## Cell division cycle 7-related protein kinase (Cdc7), Mus musculus

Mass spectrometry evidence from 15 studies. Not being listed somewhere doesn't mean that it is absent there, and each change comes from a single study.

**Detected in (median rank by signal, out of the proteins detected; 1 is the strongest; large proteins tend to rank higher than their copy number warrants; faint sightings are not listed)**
* blood progenitor cells  rank 2100 of 8300 (1 study)
* anterior presomitic mesoderm  rank 4100 of 7800 (1 study)
* somites  rank 4300 of 7800 (1 study)
* spermatocytes  rank 4400 of 7000 (1 study)
* posterior presomitic mesoderm  rank 4700 of 7800 (1 study)
* embryonic stem cells  rank 4800 of 7200 (3 studies, 3100 to 5000)
* spermatogonia  rank 5000 of 7300 (1 study)

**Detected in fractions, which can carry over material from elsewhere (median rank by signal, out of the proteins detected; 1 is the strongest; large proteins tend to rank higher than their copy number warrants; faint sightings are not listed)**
* embryonic stem cells, chromatin  rank 2000 of 7900 (1 study)

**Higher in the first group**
* anti-CD40 + IL-4 (40 h) vs naive — B cells purified from lymph nodes of adult C57BL/6 mice — quantified only in CD40 + IL-4 (n=3)
* anti-IgM + anti-CD40 (40 h) vs naive — B cells purified from lymph nodes of adult C57BL/6 mice — quantified only in IgM + CD40 (n=3)
* anti-IgM + IL-4 (40 h) vs naive — B cells purified from lymph nodes of adult C57BL/6 mice — quantified only in IgM + IL-4 (n=3)
* G2 and M phase vs late G1 phase — activated OT-1 CD8 T cells expanded in culture from mouse lymph nodes, fixed and sorted by cell cycle phase — 1.6-fold (n=3)
* CD3/CD28 stimulation for 48 h vs not stimulated, Foxk1 knockout — CD8+ T cells from wild-type mice — quantified only in KO 48 h (n=4)

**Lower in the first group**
* Myc knockout vs control — splenic follicular B cells from mice, sorted and activated in culture with anti-IgM and IL-4 for 24 h — quantified only in Control (n=3)
* TLR9 ligand added vs none, in wild-type B cells stimulated with anti-IgM and anti-CD40 — splenic CD23+ B cells from mice, purified and stimulated in vitro — 1.4-fold (n=4)
* TLR9 ligand added vs none, in Rock1 knockout B cells stimulated with anti-IgM and anti-CD40 — splenic CD23+ B cells from mice, purified and stimulated in vitro — 1.4-fold (n=4)
* Compound 27 Elovl1 inhibitor (7 days) vs vehicle — membrane fraction of bone marrow cells from INR leukemic mice co-cultured with bone marrow endothelial cells — quantified only in 7 d vehicle (n=3)
* 200 nM halofuginone (5 h) vs untreated, in eIF2α S/S cells — mouse embryonic fibroblasts with wild-type eIF2α (S/S) — 1.5-fold (n=2)
* Elp3 knockout vs control, both with 50 nM rapamycin — mouse EPP2 pancreatic cancer cells with doxycycline-induced Cas9 — 1.8-fold (n=5)
* 50 nM rapamycin (40 h) vs DMSO in Ctu1 knockout cells — mouse EPP2 pancreatic cancer cells with doxycycline-induced Cas9 — 1.9-fold (n=5)
* 50 nM rapamycin (40 h) vs DMSO in Elp3 knockout cells — mouse EPP2 pancreatic cancer cells with doxycycline-induced Cas9 — 2.1-fold (n=5)
* zygotene vs leptotene spermatocytes — sorted male germ cells from mouse testis — 3.2-fold (n=3)

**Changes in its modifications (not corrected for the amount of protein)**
* S499 phosphorylation (Q9Z0H0): EPO vs untreated, wild-type JAK2 — mouse Ba/F3 pro-B cells expressing JAK2 — 1.7-fold higher (n=4)
* S499 phosphorylation (Q9Z0H0): ruxolitinib and EPO vs EPO alone, wild-type JAK2 — mouse Ba/F3 pro-B cells expressing JAK2 — 1.7-fold lower (n=4)